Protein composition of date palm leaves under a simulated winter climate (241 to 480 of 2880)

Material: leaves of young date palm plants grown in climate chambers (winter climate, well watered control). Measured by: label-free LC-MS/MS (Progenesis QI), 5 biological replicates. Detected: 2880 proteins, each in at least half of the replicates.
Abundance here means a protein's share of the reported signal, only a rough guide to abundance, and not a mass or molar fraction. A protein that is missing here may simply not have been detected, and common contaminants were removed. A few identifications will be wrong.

| rank | id | name | share (%) |
| --- | --- | --- | --- |
| 241 | XP_008776888.1 | phosphoglycerate kinase, cytosolic | 0.041 |
| 242 | XP_008812158.1 | early nodulin-like protein 1 | 0.041 |
| 243 | XP_008789932.1 | glutathione S-transferase 3 | 0.04 |
| 244 | XP_008794702.1 | psbP-like protein 1, chloroplastic isoform X2 | 0.04 |
| 245 | XP_008795989.1 | glutamine--tRNA ligase | 0.039 |
| 246 | XP_008775613.1 | ketol-acid reductoisomerase, chloroplastic-like | 0.039 |
| 247 | XP_008799900.1 | uncharacterized protein PHLOEM PROTEIN 2-LIKE A4-like | 0.039 |
| 248 | XP_008799361.1 | glycine cleavage system H protein 3, mitochondrial-like | 0.039 |
| 249 | XP_008783664.1 | L-ascorbate peroxidase 1, cytosolic isoform X1 | 0.038 |
| 250 | XP_008809461.1 | probable chalcone--flavonone isomerase 3 | 0.038 |
| 251 | XP_008796470.1 | oryzain alpha chain-like | 0.038 |
| 252 | XP_008810682.1 | uncharacterized protein LOC103722041 | 0.038 |
| 253 | XP_008795132.1 | cysteine proteinase inhibitor 12 | 0.037 |
| 254 | XP_008800944.1 | glyceraldehyde-3-phosphate dehydrogenase 3, cytosolic-like | 0.037 |
| 255 | XP_008795240.1 | alcohol dehydrogenase 3-like | 0.037 |
| 256 | XP_008787736.1 | thioredoxin F, chloroplastic-like | 0.037 |
| 257 | XP_008804034.1 | probable aquaporin PIP1-2 | 0.037 |
| 258 | XP_008791109.1 | glutamate-1-semialdehyde 2,1-aminomutase, chloroplastic-like | 0.037 |
| 259 | XP_008779251.1 | protein TIC110, chloroplastic-like, partial | 0.037 |
| 260 | XP_008799093.1 | 60S acidic ribosomal protein P0 | 0.036 |
| 261 | XP_008775953.2 | LOW QUALITY PROTEIN: rubisco accumulation factor 1, chloroplastic-like | 0.036 |
| 262 | XP_008801190.1 | elongation factor 1-delta-like isoform X1 | 0.036 |
| 263 | XP_008782472.1 | 60S ribosomal protein L11 | 0.036 |
| 264 | XP_008805928.1 | fructose-1,6-bisphosphatase, chloroplastic | 0.035 |
| 265 | XP_008799901.1 | protein PHLOEM PROTEIN 2-LIKE A1-like | 0.035 |
| 266 | XP_008796038.1 | haloacid dehalogenase-like hydrolase domain-containing protein At3g48420 | 0.035 |
| 267 | XP_008812607.1 | NADH dehydrogenase [ubiquinone] iron-sulfur protein 1, mitochondrial-like | 0.034 |
| 268 | XP_008790382.1 | glycine-rich RNA-binding protein GRP1A-like | 0.034 |
| 269 | XP_008777856.1 | glutathione S-transferase F10-like | 0.034 |
| 270 | XP_008784621.1 | 60S ribosomal protein L9-like | 0.033 |
| 271 | XP_008777394.2 | ATP-dependent Clp protease ATP-binding subunit ClpA homolog CD4B, chloroplastic | 0.033 |
| 272 | XP_008775280.1 | cysteine proteinase 1-like | 0.033 |
| 273 | XP_008804207.1 | protein DJ-1 homolog D | 0.033 |
| 274 | XP_008811754.1 | glucan endo-1,3-beta-glucosidase-like | 0.032 |
| 275 | XP_008785058.1 | thioredoxin-like protein CDSP32, chloroplastic | 0.032 |
| 276 | XP_008788432.1 | alpha-mannosidase-like isoform X1 | 0.032 |
| 277 | XP_008794099.1 | uncharacterized protein LOC103710224 | 0.032 |
| 278 | XP_008808213.1 | thylakoid lumenal 19 kDa protein, chloroplastic | 0.032 |
| 279 | XP_008778333.1 | delta-aminolevulinic acid dehydratase, chloroplastic-like | 0.032 |
| 280 | XP_008810078.1 | peroxidase 5-like | 0.032 |
| 281 | XP_008811977.1 | ABC transporter G family member 7 | 0.031 |
| 282 | XP_008782311.1 | non-specific lipid-transfer protein 2-like | 0.031 |
| 283 | XP_008783584.1 | PGR5-like protein 1A, chloroplastic | 0.031 |
| 284 | XP_008791900.1 | catalase isozyme 2 | 0.031 |
| 285 | XP_008797870.1 | DEAD-box ATP-dependent RNA helicase 56-like isoform X1 | 0.031 |
| 286 | XP_008804357.1 | elongation factor 1-gamma 2-like | 0.031 |
| 287 | XP_008783825.1 | dihydroflavonol-4-reductase-like | 0.031 |
| 288 | XP_008776246.1 | probable bifunctional methylthioribulose-1-phosphate dehydratase/enolase-phosphatase E1 | 0.031 |
| 289 | XP_008775594.1 | mitochondrial outer membrane protein porin 1-like | 0.03 |
| 290 | XP_008802556.1 | uncharacterized protein At1g32220, chloroplastic isoform X1 | 0.03 |
| 291 | XP_008810482.1 | probable 3-hydroxyisobutyrate dehydrogenase-like 1, mitochondrial isoform X1 | 0.03 |
| 292 | XP_008786698.1 | oryzain gamma chain-like | 0.03 |
| 293 | XP_008802300.1 | protein CURVATURE THYLAKOID 1D, chloroplastic-like | 0.03 |
| 294 | XP_008797227.1 | fructose-bisphosphate aldolase cytoplasmic isozyme | 0.03 |
| 295 | XP_008807648.1 | glutathione S-transferase DHAR3, chloroplastic-like, partial | 0.03 |
| 296 | XP_008803115.1 | thylakoid lumenal 15 kDa protein 1, chloroplastic | 0.029 |
| 297 | XP_008787307.1 | succinate dehydrogenase [ubiquinone] flavoprotein subunit, mitochondrial-like | 0.029 |
| 298 | XP_008775859.1 | glutathione S-transferase U17-like | 0.029 |
| 299 | XP_008793939.1 | LOW QUALITY PROTEIN: fructose-1,6-bisphosphatase, cytosolic-like | 0.029 |
| 300 | XP_008779122.1 | 50S ribosomal protein L9, chloroplastic isoform X1 | 0.029 |
| 301 | XP_008783987.1 | 60S acidic ribosomal protein P2B-like | 0.029 |
| 302 | XP_008786404.1 | putative 12-oxophytodienoate reductase 11 | 0.029 |
| 303 | XP_008807316.1 | 60S ribosomal protein L22-2-like | 0.028 |
| 304 | XP_008792965.1 | 40S ribosomal protein S5 | 0.028 |
| 305 | XP_008785176.1 | cyanate hydratase isoform X2 | 0.028 |
| 306 | XP_017696421.1 | phosphoglucomutase, cytoplasmic 2-like | 0.028 |
| 307 | XP_008806314.1 | pyruvate dehydrogenase E1 component subunit alpha-1, mitochondrial-like isoform X1 | 0.028 |
| 308 | XP_008795866.1 | elongation factor 2 | 0.028 |
| 309 | XP_008778346.1 | magnesium-protoporphyrin IX monomethyl ester [oxidative] cyclase, chloroplastic | 0.028 |
| 310 | XP_008794414.1 | NADP-dependent glyceraldehyde-3-phosphate dehydrogenase-like | 0.028 |
| 311 | XP_008797283.1 | uncharacterized protein LOC103712518 isoform X2 | 0.028 |
| 312 | XP_017700186.1 | 50S ribosomal protein L12, chloroplastic-like | 0.028 |
| 313 | XP_008799197.1 | enoyl-[acyl-carrier-protein] reductase | 0.027 |
| 314 | XP_008777131.1 | magnesium protoporphyrin IX methyltransferase, chloroplastic | 0.027 |
| 315 | XP_008794544.1 | remorin-like | 0.027 |
| 316 | XP_008812802.1 | glutamine synthetase leaf isozyme, chloroplastic, partial | 0.027 |
| 317 | XP_008811816.1 | uncharacterized oxidoreductase At1g06690, chloroplastic | 0.027 |
| 318 | XP_008790013.1 | uncharacterized protein LOC103707347 isoform X1 | 0.027 |
| 319 | XP_008782268.1 | probable plastid-lipid-associated protein 4, chloroplastic | 0.027 |
| 320 | XP_008776656.1 | heat shock cognate 70 kDa protein 2-like | 0.027 |
| 321 | XP_008796062.1 | glutathione reductase, chloroplastic | 0.026 |
| 322 | XP_008806340.1 | glycerophosphodiester phosphodiesterase GDPDL3 isoform X2 | 0.026 |
| 323 | XP_008800565.1 | 3-ketoacyl-CoA thiolase 2, peroxisomal-like | 0.026 |
| 324 | XP_008808476.1 | thioredoxin M-type, chloroplastic-like | 0.026 |
| 325 | XP_008801902.1 | pyrophosphate-energized vacuolar membrane proton pump-like | 0.026 |
| 326 | XP_008811772.1 | elongation factor 1-beta-like | 0.026 |
| 327 | XP_008779215.1 | malate dehydrogenase, glyoxysomal-like isoform X1 | 0.026 |
| 328 | XP_008793057.1 | protein CURVATURE THYLAKOID 1C, chloroplastic isoform X1 | 0.026 |
| 329 | XP_017698768.1 | peroxidase 4-like | 0.026 |
| 330 | XP_008782547.1 | V-type proton ATPase subunit B 2-like | 0.026 |
| 331 | XP_008799938.1 | fructose-bisphosphate aldolase cytoplasmic isozyme-like | 0.026 |
| 332 | XP_008787191.1 | mitochondrial outer membrane protein porin 5-like | 0.026 |
| 333 | XP_008811876.1 | small heat shock protein, chloroplastic | 0.026 |
| 334 | XP_008801601.1 | ribulose bisphosphate carboxylase/oxygenase activase 2, chloroplastic-like isoform X1 | 0.026 |
| 335 | XP_008778425.1 | anthocyanidin reductase | 0.026 |
| 336 | XP_008781262.1 | uncharacterized protein LOC103701083 | 0.026 |
| 337 | XP_008781976.1 | uncharacterized protein LOC103701618 | 0.025 |
| 338 | XP_008782038.1 | 50S ribosomal protein L1, chloroplastic | 0.025 |
| 339 | XP_008798501.2 | ATP-dependent Clp protease ATP-binding subunit CLPT1, chloroplastic-like | 0.025 |
| 340 | XP_008788622.1 | PI-PLC X-box domain-containing protein DDB_G0293730 | 0.025 |
| 341 | XP_008782883.1 | 30S ribosomal protein 2, chloroplastic | 0.025 |
| 342 | XP_008807639.1 | probable fructokinase-6, chloroplastic isoform X1 | 0.025 |
| 343 | XP_008776732.1 | chloroplastic lipocalin isoform X1 | 0.025 |
| 344 | XP_017698904.1 | uncharacterized protein LOC103709541 | 0.025 |
| 345 | XP_008797482.1 | ATP-dependent Clp protease proteolytic subunit-related protein 4, chloroplastic-like | 0.025 |
| 346 | XP_008794648.1 | LOW QUALITY PROTEIN: putative quinone-oxidoreductase homolog, chloroplastic | 0.025 |
| 347 | XP_008806381.1 | phosphoribosylaminoimidazole-succinocarboxamide synthase, chloroplastic isoform X1 | 0.025 |
| 348 | XP_008796841.2 | LOW QUALITY PROTEIN: beta-fructofuranosidase 1 | 0.024 |
| 349 | XP_008806465.1 | 30S ribosomal protein S5, chloroplastic | 0.024 |
| 350 | XP_008809217.1 | plastidal glycolate/glycerate translocator 1, chloroplastic | 0.024 |
| 351 | XP_008796557.1 | aspartyl protease family protein At5g10770-like | 0.024 |
| 352 | XP_008803739.1 | acetyl-CoA carboxylase 1-like | 0.024 |
| 353 | XP_008802761.1 | heat shock cognate 70 kDa protein 2-like | 0.024 |
| 354 | XP_008798167.1 | proteasome subunit beta type-6 | 0.024 |
| 355 | XP_008790511.1 | 3-hexulose-6-phosphate isomerase | 0.024 |
| 356 | XP_008785379.1 | probable zinc metalloprotease EGY2, chloroplastic isoform X3 | 0.024 |
| 357 | XP_008777502.1 | calmodulin-7 | 0.024 |
| 358 | XP_008812293.1 | LOW QUALITY PROTEIN: uncharacterized protein LOC103723221 | 0.023 |
| 359 | XP_008803271.1 | guanine nucleotide-binding protein subunit beta-like protein A | 0.023 |
| 360 | XP_008777421.1 | histone H3.2 | 0.023 |
| 361 | XP_008781593.1 | aldehyde dehydrogenase family 3 member H1 | 0.023 |
| 362 | XP_008783236.1 | probable lactoylglutathione lyase, chloroplastic | 0.023 |
| 363 | XP_008796163.1 | S-formylglutathione hydrolase | 0.023 |
| 364 | XP_008798057.1 | ferredoxin-thioredoxin reductase catalytic chain, chloroplastic | 0.023 |
| 365 | XP_008782037.1 | thioredoxin reductase NTRC | 0.023 |
| 366 | XP_008812615.1 | guanine nucleotide-binding protein subunit beta-like protein A | 0.023 |
| 367 | XP_017696182.1 | mavicyanin-like | 0.023 |
| 368 | XP_008789991.1 | mitochondrial dicarboxylate/tricarboxylate transporter DTC | 0.023 |
| 369 | XP_008789693.1 | D-3-phosphoglycerate dehydrogenase 3, chloroplastic-like | 0.023 |
| 370 | XP_008813531.1 | SNF1-related protein kinase regulatory subunit gamma-1-like | 0.023 |
| 371 | XP_008796385.1 | uncharacterized protein LOC103711859 | 0.023 |
| 372 | XP_008775703.1 | probable aldehyde dehydrogenase isoform X1 | 0.023 |
| 373 | XP_008788039.1 | 2,3-bisphosphoglycerate-independent phosphoglycerate mutase-like | 0.023 |
| 374 | XP_017702275.1 | alcohol dehydrogenase class-3 isoform X2 | 0.022 |
| 375 | XP_008812662.1 | peroxidase 3-like | 0.022 |
| 376 | XP_008780925.1 | TIP41-like protein | 0.022 |
| 377 | XP_008783579.2 | ribosome-binding factor PSRP1, chloroplastic | 0.022 |
| 378 | XP_008786412.1 | uncharacterized protein LOC103704768 isoform X1 | 0.022 |
| 379 | XP_008788614.1 | endoplasmin homolog | 0.022 |
| 380 | XP_008800005.1 | ATP-dependent Clp protease proteolytic subunit 4, chloroplastic | 0.022 |
| 381 | XP_008813383.1 | probable glutamyl endopeptidase, chloroplastic | 0.022 |
| 382 | XP_008798034.1 | betaine aldehyde dehydrogenase 2-like | 0.022 |
| 383 | XP_008781146.1 | ATP-citrate synthase beta chain protein 1-like | 0.022 |
| 384 | XP_008801328.1 | bifunctional L-3-cyanoalanine synthase/cysteine synthase 2, mitochondrial | 0.022 |
| 385 | XP_008777701.1 | cinnamoyl-CoA reductase 1-like, partial | 0.022 |
| 386 | XP_008790953.1 | cinnamoyl-CoA reductase 1-like | 0.022 |
| 387 | XP_008788819.1 | probable sucrose-phosphate synthase 1 | 0.021 |
| 388 | XP_008812131.1 | staphylococcal nuclease domain-containing protein 1-like | 0.021 |
| 389 | XP_008803509.1 | probable plastid-lipid-associated protein 2, chloroplastic | 0.021 |
| 390 | XP_008800318.1 | probable membrane-associated 30 kDa protein, chloroplastic isoform X1 | 0.021 |
| 391 | XP_008812917.1 | chaperonin CPN60-2, mitochondrial-like | 0.021 |
| 392 | XP_008789917.1 | ATP-dependent Clp protease proteolytic subunit-related protein 3, chloroplastic | 0.021 |
| 393 | XP_008786499.1 | uncharacterized protein LOC103704823 | 0.021 |
| 394 | XP_008778468.1 | cytochrome c1-like | 0.021 |
| 395 | XP_008798950.1 | peroxidase 15-like | 0.021 |
| 396 | XP_008782023.1 | ferredoxin-dependent glutamate synthase, chloroplastic | 0.021 |
| 397 | XP_008800395.1 | chlorophyll a-b binding protein 13, chloroplastic | 0.021 |
| 398 | XP_008811025.1 | protein CURVATURE THYLAKOID 1D, chloroplastic-like | 0.021 |
| 399 | XP_008778156.1 | kynurenine formamidase | 0.021 |
| 400 | XP_008783110.2 | uncharacterized protein LOC103702449 | 0.02 |
| 401 | XP_008776249.1 | LOW QUALITY PROTEIN: chalcone--flavonone isomerase-like | 0.02 |
| 402 | XP_008785407.1 | uncharacterized protein LOC103704050 | 0.02 |
| 403 | XP_008794558.1 | 40S ribosomal protein S20-1 | 0.02 |
| 404 | YP_003540956.1 | clpP-like protease (chloroplast) | 0.02 |
| 405 | XP_008808006.1 | haloacid dehalogenase-like hydrolase domain-containing protein At4g39970 | 0.02 |
| 406 | XP_008782714.1 | proteasome subunit alpha type-6 | 0.02 |
| 407 | XP_008783919.1 | magnesium-chelatase subunit ChlI, chloroplastic | 0.02 |
| 408 | XP_008775035.1 | GTP-binding nuclear protein Ran1B | 0.02 |
| 409 | XP_008793472.1 | ATP synthase subunit d, mitochondrial | 0.02 |
| 410 | XP_008813795.1 | methyl-CpG-binding domain-containing protein 11-like isoform X2 | 0.02 |
| 411 | XP_008790574.1 | uncharacterized protein LOC103707741 | 0.02 |
| 412 | XP_008792167.1 | ferritin-3, chloroplastic-like | 0.02 |
| 413 | XP_008781378.1 | tetraspanin-8 | 0.02 |
| 414 | XP_008798830.1 | trigger factor-like protein TIG, Chloroplastic isoform X1 | 0.019 |
| 415 | XP_008807286.1 | sucrose-phosphatase 2-like | 0.019 |
| 416 | XP_008775478.1 | pyrophosphate--fructose 6-phosphate 1-phosphotransferase subunit alpha-like | 0.019 |
| 417 | XP_008807839.1 | calnexin homolog | 0.019 |
| 418 | XP_008791693.1 | hsp70-Hsp90 organizing protein-like | 0.019 |
| 419 | XP_008805196.1 | monothiol glutaredoxin-S12, chloroplastic | 0.019 |
| 420 | XP_008812388.1 | 26S protease regulatory subunit 7-like | 0.019 |
| 421 | XP_008789604.1 | mannosyl-oligosaccharide 1,2-alpha-mannosidase MNS1-like | 0.019 |
| 422 | XP_008784528.1 | heat shock cognate 70 kDa protein 2-like | 0.019 |
| 423 | XP_008775468.1 | cinnamoyl-CoA reductase 1-like | 0.019 |
| 424 | XP_008800531.1 | ruBisCO large subunit-binding protein subunit alpha | 0.019 |
| 425 | XP_008789513.1 | carbamoyl-phosphate synthase small chain, chloroplastic isoform X1 | 0.019 |
| 426 | XP_008797891.1 | vacuolar-processing enzyme | 0.019 |
| 427 | XP_008810937.1 | allene oxide cyclase 3, chloroplastic-like | 0.019 |
| 428 | XP_008784293.1 | 40S ribosomal protein S3-3-like | 0.019 |
| 429 | XP_008803296.1 | CDGSH iron-sulfur domain-containing protein NEET | 0.019 |
| 430 | XP_008799249.1 | V-type proton ATPase subunit G | 0.019 |
| 431 | XP_008789355.1 | catalase isozyme 1-like | 0.019 |
| 432 | XP_008810456.1 | thioredoxin-1-like | 0.018 |
| 433 | XP_008802648.1 | endo-1,3 | 0.018 |
| 434 | XP_008778062.1 | 40S ribosomal protein S14 | 0.018 |
| 435 | XP_008812479.1 | acetyl-coenzyme A synthetase, chloroplastic/glyoxysomal-like | 0.018 |
| 436 | XP_008790103.1 | protein TIC 55, chloroplastic | 0.018 |
| 437 | XP_008804017.1 | uncharacterized protein LOC103717419 isoform X1 | 0.018 |
| 438 | XP_008803950.1 | T-complex protein 1 subunit theta | 0.018 |
| 439 | XP_008792869.1 | subtilisin-like protease SBT1.4 | 0.018 |
| 440 | XP_008783581.1 | phosphoglucomutase, chloroplastic | 0.018 |
| 441 | XP_008787755.2 | malate dehydrogenase, glyoxysomal isoform X2 | 0.018 |
| 442 | XP_008793636.1 | ubiquitin carboxyl-terminal hydrolase 14 isoform X2 | 0.017 |
| 443 | XP_008797640.1 | 50S ribosomal protein L11, chloroplastic-like | 0.017 |
| 444 | XP_008801751.1 | T-complex protein 1 subunit beta | 0.017 |
| 445 | XP_008776847.1 | uncharacterized protein LOC103696903 | 0.017 |
| 446 | XP_008811806.1 | UDP-arabinopyranose mutase 1 | 0.017 |
| 447 | XP_008793561.1 | ribosome-binding ATPase YchF isoform X1 | 0.017 |
| 448 | XP_008791533.1 | protein disulfide isomerase-like 1-4 | 0.017 |
| 449 | XP_008791035.1 | alpha-mannosidase At3g26720 | 0.017 |
| 450 | XP_008789424.1 | 31 kDa ribonucleoprotein, chloroplastic | 0.017 |
| 451 | XP_008776747.1 | 50S ribosomal protein L3-1, chloroplastic | 0.017 |
| 452 | XP_008776921.1 | PGR5-like protein 1A, chloroplastic isoform X1 | 0.017 |
| 453 | XP_008781107.1 | calvin cycle protein CP12-2, chloroplastic | 0.017 |
| 454 | XP_008811289.1 | RNA-binding protein CP33, chloroplastic | 0.017 |
| 455 | XP_008781577.1 | short-chain dehydrogenase TIC 32, chloroplastic-like | 0.017 |
| 456 | YP_003540919.1 | ATP synthase CF0 A chain subunit IV (chloroplast) | 0.017 |
| 457 | XP_008797088.1 | calnexin homolog | 0.017 |
| 458 | XP_008777330.1 | dihydrolipoyl dehydrogenase, mitochondrial-like | 0.017 |
| 459 | XP_008791517.1 | beta-galactosidase 6 isoform X1 | 0.017 |
| 460 | XP_008786196.1 | RNA-binding KH domain-containing protein PEPPER-like | 0.016 |
| 461 | XP_008786741.1 | mitochondrial outer membrane protein porin 1-like | 0.016 |
| 462 | XP_008793587.1 | porphobilinogen deaminase, chloroplastic-like isoform X1 | 0.016 |
| 463 | XP_008811978.1 | LOW QUALITY PROTEIN: guanine nucleotide-binding protein subunit beta-like protein A | 0.016 |
| 464 | XP_008797399.1 | uncharacterized protein LOC103712609 isoform X1 | 0.016 |
| 465 | XP_008797665.1 | uncharacterized protein LOC103712782 | 0.016 |
| 466 | XP_008810493.1 | NADP-dependent malic enzyme | 0.016 |
| 467 | XP_008776647.1 | fumarylacetoacetase isoform X1 | 0.016 |
| 468 | XP_008792068.1 | NADH-cytochrome b5 reductase-like protein | 0.016 |
| 469 | XP_008779709.1 | non-specific lipid-transfer protein 1-like, partial | 0.016 |
| 470 | XP_008788190.1 | probable membrane-associated 30 kDa protein, chloroplastic | 0.016 |
| 471 | XP_008797605.1 | serine/threonine-protein phosphatase 2A 65 kDa regulatory subunit A beta isoform | 0.016 |
| 472 | XP_008807948.1 | glyoxylate/succinic semialdehyde reductase 2, chloroplastic | 0.016 |
| 473 | XP_008813781.1 | 2-alkenal reductase (NADP(+)-dependent)-like | 0.016 |
| 474 | XP_008802420.1 | uncharacterized protein At4g13200, chloroplastic | 0.016 |
| 475 | XP_008796193.1 | superoxide dismutase | 0.016 |
| 476 | XP_008785845.1 | 60S ribosomal protein L3 | 0.016 |
| 477 | XP_008812171.1 | glutaredoxin | 0.015 |
| 478 | XP_008799062.2 | translocase of chloroplast 159, chloroplastic | 0.015 |
| 479 | XP_008794188.1 | ascorbate-specific transmembrane electron transporter 2-like | 0.015 |
| 480 | XP_008791661.1 | probable serine protease EDA2 isoform X1 | 0.015 |